Protein content of single vastus lateralis muscle fibres from healthy human controls (rows 1–489 of 2449)

Individual muscle fibres were dissected from vastus lateralis biopsies of people without muscle disease, who served as controls in a study of nemaline myopathy. Each fibre was analysed by label-free data-independent mass spectrometry. Human fibres are classed as slow (type 1) or fast (type 2A, 2X) by the myosin heavy chain isoform they express.

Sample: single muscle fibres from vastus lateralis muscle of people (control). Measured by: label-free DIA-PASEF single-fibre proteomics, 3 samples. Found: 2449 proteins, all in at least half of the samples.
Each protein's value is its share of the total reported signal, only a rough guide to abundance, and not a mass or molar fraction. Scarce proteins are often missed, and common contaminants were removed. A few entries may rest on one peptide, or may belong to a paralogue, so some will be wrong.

| rank | symbol | amount (%) |
| --- | --- | --- |
| 1 | HBA2 | 4.2 |
| 2 | ACTA1 | 3.8 |
| 3 | CKM | 3.8 |
| 4 | GAPDH | 3.7 |
| 5 | MYH7 | 3.1 |
| 6 | ALB | 2.5 |
| 7 | MYL1 | 2.4 |
| 8 | HBB | 2.4 |
| 9 | PYGM | 2.1 |
| 10 | H2BC12 | 1.6 |
| 11 | MYL11 | 1.5 |
| 12 | TPM1 | 1.4 |
| 13 | TNNT3 | 1.3 |
| 14 | MDH1 | 1.2 |
| 15 | CASQ1 | 1.1 |
| 16 | TPM2 | 1.1 |
| 17 | NEB | 1 |
| 18 | CA3 | 0.98 |
| 19 | ENO3 | 0.98 |
| 20 | MB | 0.9 |
| 21 | ATP5F1A | 0.88 |
| 22 | LGALS1 | 0.86 |
| 23 | MYBPC1 | 0.84 |
| 24 | ATP5F1B | 0.82 |
| 25 | MYH2 | 0.75 |
| 26 | PGK1 | 0.71 |
| 27 | PKM | 0.69 |
| 28 | COX5B | 0.67 |
| 29 | LDHA | 0.65 |
| 30 | MYOM2 | 0.62 |
| 31 | PDLIM5 | 0.61 |
| 32 | CA1 | 0.6 |
| 33 | FABP3 | 0.59 |
| 34 | ACTN2 | 0.55 |
| 35 | HBD | 0.52 |
| 36 | MDH2 | 0.51 |
| 37 | TTN | 0.47 |
| 38 | AK1 | 0.47 |
| 39 | ACO2 | 0.47 |
| 40 | CYCS | 0.47 |
| 41 | MYOZ1 | 0.46 |
| 42 | LDB3 | 0.46 |
| 43 | ALDOA | 0.43 |
| 44 | KLHL41 | 0.42 |
| 45 | MYL2 | 0.42 |
| 46 | GOT1 | 0.4 |
| 47 | PGM1 | 0.39 |
| 48 | HSPD1 | 0.38 |
| 49 | CALM1 | 0.37 |
| 50 | HADH | 0.37 |
| 51 | SDHB | 0.36 |
| 52 | TNNC2 | 0.35 |
| 53 | HSPB1 | 0.35 |
| 54 | MYL3 | 0.33 |
| 55 | IGHG1 | 0.32 |
| 56 | PRDX3 | 0.31 |
| 57 | ATP5PD | 0.31 |
| 58 | CA2 | 0.31 |
| 59 | HSPA8 | 0.31 |
| 60 | NDUFA4 | 0.31 |
| 61 | HSPE1 | 0.3 |
| 62 | DECR1 | 0.3 |
| 63 | TNNI2 | 0.3 |
| 64 | ACAT1 | 0.3 |
| 65 | DES | 0.29 |
| 66 | IDH2 | 0.29 |
| 67 | HADHA | 0.28 |
| 68 | FHL3 | 0.28 |
| 69 | FLNC | 0.27 |
| 70 | MYOT | 0.27 |
| 71 | KLHL40 | 0.27 |
| 72 | PRDX5 | 0.25 |
| 73 | CKMT2 | 0.25 |
| 74 | MYOM1 | 0.25 |
| 75 | CS | 0.25 |
| 76 | HADHB | 0.25 |
| 77 | UQCRC1 | 0.23 |
| 78 | PRDX6 | 0.23 |
| 79 | ATP2A1 | 0.23 |
| 80 | TF | 0.23 |
| 81 | PDHB | 0.22 |
| 82 | TPI1 | 0.22 |
| 83 | CRYAB | 0.22 |
| 84 | FHL1 | 0.22 |
| 85 | PRDX2 | 0.21 |
| 86 | TNNC1 | 0.21 |
| 87 | UQCRFS1 | 0.21 |
| 88 | NDRG2 | 0.21 |
| 89 | PGAM2 | 0.21 |
| 90 | CYC1 | 0.21 |
| 91 | PRDX1 | 0.21 |
| 92 | ORM1 | 0.2 |
| 93 | PEBP1 | 0.2 |
| 94 | MT-CO2 | 0.2 |
| 95 | SERPINA1 | 0.2 |
| 96 | PFKM | 0.2 |
| 97 | PPIA | 0.2 |
| 98 | GPI | 0.2 |
| 99 | TNNI1 | 0.19 |
| 100 | APOA1 | 0.19 |
| 101 | UBE2N | 0.18 |
| 102 | ACADVL | 0.17 |
| 103 | ACADM | 0.15 |
| 104 | CFL2 | 0.15 |
| 105 | YWHAE | 0.15 |
| 106 | GPD1 | 0.15 |
| 107 | MYH3 | 0.15 |
| 108 | PLEC | 0.14 |
| 109 | SUCLA2 | 0.14 |
| 110 | RTN2 | 0.14 |
| 111 | ATP5PO | 0.14 |
| 112 | GLO1 | 0.14 |
| 113 | ENO1 | 0.14 |
| 114 | ETFA | 0.13 |
| 115 | SLC25A4 | 0.13 |
| 116 | COX5A | 0.13 |
| 117 | GOT2 | 0.13 |
| 118 | P4HB | 0.13 |
| 119 | HSPA1A | 0.13 |
| 120 | AGL | 0.13 |
| 121 | HSPB2 | 0.13 |
| 122 | FTH1 | 0.13 |
| 123 | TPM3 | 0.12 |
| 124 | YWHAG | 0.12 |
| 125 | CASQ2 | 0.12 |
| 126 | LDHB | 0.12 |
| 127 | ST13 | 0.12 |
| 128 | HSPB6 | 0.12 |
| 129 | LMNA | 0.12 |
| 130 | OGDH | 0.12 |
| 131 | ECHS1 | 0.11 |
| 132 | UGDH | 0.11 |
| 133 | ATP5ME | 0.11 |
| 134 | AKR1B1 | 0.11 |
| 135 | TUBA4A | 0.11 |
| 136 | CKB | 0.11 |
| 137 | ACTA2 | 0.11 |
| 138 | HINT1 | 0.11 |
| 139 | NDUFS5 | 0.11 |
| 140 | ACSL1 | 0.11 |
| 141 | SOD2 | 0.11 |
| 142 | PSAP | 0.1 |
| 143 | MT-ATP8 | 0.1 |
| 144 | PPM1H | 0.1 |
| 145 | ANXA6 | 0.1 |
| 146 | AIFM1 | 0.099 |
| 147 | HSPB7 | 0.098 |
| 148 | NDUFS4 | 0.098 |
| 149 | MYH1 | 0.098 |
| 150 | PDLIM3 | 0.096 |
| 151 | CCT7 | 0.095 |
| 152 | ACTC1 | 0.092 |
| 153 | FH | 0.092 |
| 154 | ETFB | 0.091 |
| 155 | MYL6B | 0.091 |
| 156 | BANF1 | 0.09 |
| 157 | UTRN | 0.09 |
| 158 | UQCRH | 0.089 |
| 159 | C1QBP | 0.089 |
| 160 | VDAC2 | 0.089 |
| 161 | AK2 | 0.088 |
| 162 | HSP90AB1 | 0.087 |
| 163 | RPS27A | 0.086 |
| 164 | CRAT | 0.083 |
| 165 | ATP2A2 | 0.082 |
| 166 | PCMT1 | 0.082 |
| 167 | TNNT1 | 0.082 |
| 168 | NME2 | 0.081 |
| 169 | HSPA2 | 0.081 |
| 170 | ADPRHL1 | 0.081 |
| 171 | ATP5PF | 0.081 |
| 172 | LMCD1 | 0.08 |
| 173 | PADI2 | 0.08 |
| 174 | IMMT | 0.08 |
| 175 | ACYP2 | 0.079 |
| 176 | CYB5R1 | 0.079 |
| 177 | COX6B1 | 0.079 |
| 178 | NDUFA8 | 0.079 |
| 179 | SMYD1 | 0.078 |
| 180 | MPDZ | 0.078 |
| 181 | ANXA5 | 0.076 |
| 182 | ADSS1 | 0.076 |
| 183 | VDAC1 | 0.075 |
| 184 | SRL | 0.074 |
| 185 | NDUFV1 | 0.074 |
| 186 | PDHX | 0.074 |
| 187 | BIN1 | 0.073 |
| 188 | GSTM2 | 0.073 |
| 189 | SYNM | 0.073 |
| 190 | PDLIM7 | 0.072 |
| 191 | EEF1G | 0.072 |
| 192 | NIPSNAP2 | 0.07 |
| 193 | SLC25A12 | 0.07 |
| 194 | A1BG | 0.07 |
| 195 | MACROD1 | 0.07 |
| 196 | ANXA2 | 0.069 |
| 197 | RAC1 | 0.069 |
| 198 | CHCHD10 | 0.069 |
| 199 | DLD | 0.068 |
| 200 | UQCRC2 | 0.068 |
| 201 | IGKC | 0.067 |
| 202 | SYMPK | 0.066 |
| 203 | COL6A1 | 0.065 |
| 204 | HSPA5 | 0.065 |
| 205 | FABP4 | 0.065 |
| 206 | ACTN3 | 0.064 |
| 207 | H4C16 | 0.063 |
| 208 | PPP2R1A | 0.063 |
| 209 | MYOM3 | 0.063 |
| 210 | CACNA2D1 | 0.063 |
| 211 | GLUD1 | 0.062 |
| 212 | ACADS | 0.062 |
| 213 | NDUFS6 | 0.062 |
| 214 | MICOS13 | 0.062 |
| 215 | LUM | 0.062 |
| 216 | RPLP2 | 0.061 |
| 217 | VIM | 0.06 |
| 218 | CD36 | 0.06 |
| 219 | MYOZ2 | 0.06 |
| 220 | RAN | 0.06 |
| 221 | POLG | 0.058 |
| 222 | TUFM | 0.058 |
| 223 | CAPZB | 0.057 |
| 224 | ACAA2 | 0.057 |
| 225 | MAP4 | 0.057 |
| 226 | GATD3B | 0.056 |
| 227 | MYLK2 | 0.055 |
| 228 | COX4I1 | 0.055 |
| 229 | COQ8A | 0.055 |
| 230 | MYH4 | 0.055 |
| 231 | ECI1 | 0.052 |
| 232 | FKBP3 | 0.052 |
| 233 | TXN | 0.052 |
| 234 | NDUFS1 | 0.051 |
| 235 | OCIAD1 | 0.051 |
| 236 | HNRNPDL | 0.051 |
| 237 | DLAT | 0.051 |
| 238 | RAB1B | 0.051 |
| 239 | CHCHD2 | 0.05 |
| 240 | NDUFA10 | 0.05 |
| 241 | TIMM13 | 0.05 |
| 242 | AAMDC | 0.05 |
| 243 | RPS12 | 0.05 |
| 244 | ME1 | 0.05 |
| 245 | NDUFV2 | 0.05 |
| 246 | DMD | 0.049 |
| 247 | S100A6 | 0.049 |
| 248 | HSPA9 | 0.049 |
| 249 | H2BC20P | 0.049 |
| 250 | CALU | 0.049 |
| 251 | STIP1 | 0.049 |
| 252 | ALDH2 | 0.048 |
| 253 | H1-2 | 0.048 |
| 254 | HPX | 0.047 |
| 255 | GSN | 0.046 |
| 256 | NNT | 0.046 |
| 257 | ALDH1A1 | 0.046 |
| 258 | RPSA | 0.045 |
| 259 | PRKAR2A | 0.045 |
| 260 | CAVIN4 | 0.045 |
| 261 | CFL1 | 0.045 |
| 262 | CAV3 | 0.045 |
| 263 | FBP2 | 0.044 |
| 264 | COX7A1 | 0.044 |
| 265 | BAZ1B | 0.044 |
| 266 | HNRNPA2B1 | 0.044 |
| 267 | PRUNE1 | 0.043 |
| 268 | EIF4A2 | 0.043 |
| 269 | NDUFS7 | 0.043 |
| 270 | NPEPPS | 0.042 |
| 271 | EEF2 | 0.042 |
| 272 | LMOD3 | 0.042 |
| 273 | EEF1A2 | 0.042 |
| 274 | MYL12B | 0.041 |
| 275 | ARL6IP5 | 0.041 |
| 276 | ALDH9A1 | 0.041 |
| 277 | HSDL2 | 0.041 |
| 278 | NDUFA6 | 0.041 |
| 279 | NDUFS3 | 0.041 |
| 280 | TRDN | 0.04 |
| 281 | AMPD1 | 0.04 |
| 282 | RPL11 | 0.04 |
| 283 | AK3 | 0.04 |
| 284 | VCP | 0.039 |
| 285 | SYPL2 | 0.039 |
| 286 | GLRX | 0.039 |
| 287 | PDHA1 | 0.039 |
| 288 | UCHL1 | 0.039 |
| 289 | PGRMC2 | 0.038 |
| 290 | GYS1 | 0.038 |
| 291 | COL6A3 | 0.037 |
| 292 | CAPNS1 | 0.037 |
| 293 | PRKACA | 0.037 |
| 294 | CSRP3 | 0.037 |
| 295 | PRKAR1A | 0.037 |
| 296 | COQ3 | 0.037 |
| 297 | ALDH4A1 | 0.037 |
| 298 | MYBPC2 | 0.037 |
| 299 | ATP5MG | 0.037 |
| 300 | SAR1B | 0.037 |
| 301 | FBN1 | 0.036 |
| 302 | ANP32A | 0.036 |
| 303 | WDR1 | 0.036 |
| 304 | HSPG2 | 0.036 |
| 305 | CISD1 | 0.036 |
| 306 | GDI2 | 0.036 |
| 307 | UBE2V2 | 0.035 |
| 308 | RAB11B | 0.035 |
| 309 | ACTB | 0.035 |
| 310 | USP14 | 0.034 |
| 311 | HSP90AA1 | 0.034 |
| 312 | SELENBP1 | 0.034 |
| 313 | ECI2 | 0.034 |
| 314 | IDH3A | 0.034 |
| 315 | GPT | 0.034 |
| 316 | NDUFC2 | 0.034 |
| 317 | UGP2 | 0.033 |
| 318 | DSP | 0.033 |
| 319 | NDUFA2 | 0.033 |
| 320 | SERPINA3 | 0.033 |
| 321 | NDUFB3 | 0.033 |
| 322 | TUBB4B | 0.033 |
| 323 | S100A1 | 0.032 |
| 324 | TUBGCP3 | 0.032 |
| 325 | TMEM109 | 0.032 |
| 326 | CAT | 0.032 |
| 327 | LRPPRC | 0.032 |
| 328 | DYSF | 0.032 |
| 329 | EIF5A | 0.032 |
| 330 | NCL | 0.032 |
| 331 | RPN1 | 0.032 |
| 332 | CEP162 | 0.031 |
| 333 | STBD1 | 0.031 |
| 334 | SOD1 | 0.031 |
| 335 | PPA1 | 0.031 |
| 336 | DNAJA2 | 0.031 |
| 337 | PPIF | 0.031 |
| 338 | CHCHD3 | 0.03 |
| 339 | ARL2 | 0.03 |
| 340 | UQCRB | 0.03 |
| 341 | FARSB | 0.03 |
| 342 | NDUFS8 | 0.03 |
| 343 | SYNPO | 0.03 |
| 344 | NDUFB8 | 0.03 |
| 345 | PHPT1 | 0.03 |
| 346 | CMBL | 0.029 |
| 347 | UCHL3 | 0.029 |
| 348 | HP | 0.029 |
| 349 | TXNDC12 | 0.029 |
| 350 | BPGM | 0.029 |
| 351 | RYR1 | 0.029 |
| 352 | PSMB1 | 0.029 |
| 353 | TTR | 0.029 |
| 354 | ESD | 0.029 |
| 355 | C3 | 0.029 |
| 356 | PTGR2 | 0.028 |
| 357 | GCSH | 0.028 |
| 358 | HSPA4 | 0.028 |
| 359 | AHNAK | 0.028 |
| 360 | DBI | 0.028 |
| 361 | COQ10A | 0.028 |
| 362 | GRHPR | 0.028 |
| 363 | CAPZA2 | 0.028 |
| 364 | BZW2 | 0.027 |
| 365 | ADH5 | 0.027 |
| 366 | CZIB | 0.027 |
| 367 | SCCPDH | 0.027 |
| 368 | HNRNPU | 0.027 |
| 369 | NQO2 | 0.027 |
| 370 | S100A13 | 0.027 |
| 371 | HLCS | 0.027 |
| 372 | TUBB | 0.026 |
| 373 | ATP5PB | 0.026 |
| 374 | RAB7A | 0.026 |
| 375 | ECH1 | 0.026 |
| 376 | PFN1 | 0.026 |
| 377 | RPL9P9 | 0.026 |
| 378 | HBG2 | 0.026 |
| 379 | PHKB | 0.026 |
| 380 | CRYZ | 0.026 |
| 381 | ALDH1L1 | 0.026 |
| 382 | PARK7 | 0.026 |
| 383 | RPL38 | 0.026 |
| 384 | LYPLA1 | 0.026 |
| 385 | NDUFA5 | 0.026 |
| 386 | QDPR | 0.025 |
| 387 | JSRP1 | 0.025 |
| 388 | RALA | 0.025 |
| 389 | CTSD | 0.025 |
| 390 | ADH1B | 0.025 |
| 391 | DENR | 0.025 |
| 392 | DCN | 0.025 |
| 393 | ADSL | 0.024 |
| 394 | VCL | 0.024 |
| 395 | SDHA | 0.024 |
| 396 | BAG3 | 0.024 |
| 397 | PRKCSH | 0.024 |
| 398 | NT5C1A | 0.024 |
| 399 | ERP29 | 0.024 |
| 400 | OBSCN | 0.024 |
| 401 | MAPK1 | 0.023 |
| 402 | PROB1 | 0.023 |
| 403 | MAOB | 0.023 |
| 404 | TCAP | 0.023 |
| 405 | SMARCC2 | 0.023 |
| 406 | PSMB7 | 0.023 |
| 407 | RNH1 | 0.023 |
| 408 | GPD2 | 0.023 |
| 409 | KNG1 | 0.023 |
| 410 | RAD23B | 0.023 |
| 411 | ETFDH | 0.023 |
| 412 | CAMK2B | 0.023 |
| 413 | HBG1 | 0.023 |
| 414 | REEP5 | 0.023 |
| 415 | NDUFA7 | 0.023 |
| 416 | UNC45B | 0.023 |
| 417 | ALDH5A1 | 0.023 |
| 418 | GPD1L | 0.023 |
| 419 | GSTO1 | 0.023 |
| 420 | CDV3 | 0.023 |
| 421 | DNAJB4 | 0.023 |
| 422 | CMC1 | 0.022 |
| 423 | SPTAN1 | 0.022 |
| 424 | ATP5F1C | 0.022 |
| 425 | DNAH7 | 0.022 |
| 426 | LRRC20 | 0.022 |
| 427 | NEXN | 0.022 |
| 428 | CSTB | 0.022 |
| 429 | DUSP3 | 0.022 |
| 430 | CRIP1 | 0.022 |
| 431 | PRR33 | 0.022 |
| 432 | ACO1 | 0.022 |
| 433 | NDUFB10 | 0.021 |
| 434 | LETM1 | 0.021 |
| 435 | UBA1 | 0.021 |
| 436 | HNRNPK | 0.021 |
| 437 | MIF | 0.021 |
| 438 | H1-0 | 0.021 |
| 439 | RPL23A | 0.021 |
| 440 | MIX23 | 0.021 |
| 441 | HIBCH | 0.021 |
| 442 | PSMA5 | 0.021 |
| 443 | CAP2 | 0.021 |
| 444 | IDH1 | 0.021 |
| 445 | RPS25 | 0.021 |
| 446 | SGCD | 0.021 |
| 447 | XRCC6 | 0.021 |
| 448 | ALDH3A2 | 0.021 |
| 449 | SH3BGR | 0.02 |
| 450 | NDUFB9 | 0.02 |
| 451 | PDLIM1 | 0.02 |
| 452 | PTGES3 | 0.02 |
| 453 | MYOZ3 | 0.02 |
| 454 | BNIP1 | 0.02 |
| 455 | SRSF1 | 0.02 |
| 456 | NDUFB1 | 0.02 |
| 457 | IGHA1 | 0.02 |
| 458 | KARS1 | 0.02 |
| 459 | IGKV3D-11 | 0.02 |
| 460 | MYPN | 0.019 |
| 461 | H2AC8 | 0.019 |
| 462 | TPT1 | 0.019 |
| 463 | HK1 | 0.019 |
| 464 | CCT8 | 0.019 |
| 465 | HSPB8 | 0.019 |
| 466 | MPST | 0.019 |
| 467 | IGLC2 | 0.019 |
| 468 | BSG | 0.019 |
| 469 | LAMA2 | 0.019 |
| 470 | CTSB | 0.019 |
| 471 | ATP1A2 | 0.019 |
| 472 | RAB10 | 0.019 |
| 473 | RTCB | 0.019 |
| 474 | AHSG | 0.019 |
| 475 | BDH1 | 0.019 |
| 476 | LAMP2 | 0.019 |
| 477 | RABGAP1 | 0.019 |
| 478 | RPS19 | 0.018 |
| 479 | RPS16 | 0.018 |
| 480 | HIBADH | 0.018 |
| 481 | BLMH | 0.018 |
| 482 | MYH9 | 0.018 |
| 483 | COQ5 | 0.018 |
| 484 | SLC25A11 | 0.018 |
| 485 | SLC27A1 | 0.018 |
| 486 | SLMAP | 0.018 |
| 487 | LRRC40 | 0.018 |
| 488 | CIRBP | 0.018 |
| 489 | PHKG1 | 0.018 |

Haemoglobin alpha is the most abundant protein in this list, ahead of the contractile and energy-buffering machinery of the fibre: skeletal actin, myosin heavy and light chains, troponins, tropomyosins, creatine kinase and glycolytic enzymes. Slow myosin-7 and fast myosin-2 and fast troponin T all rank highly, as expected when fibres of both types are combined. Haemoglobin chains, albumin and carbonic anhydrase 1 come from blood and interstitial fluid that cling to dissected fibres, not from the fibre itself, so the fibre preparations are contaminated with blood.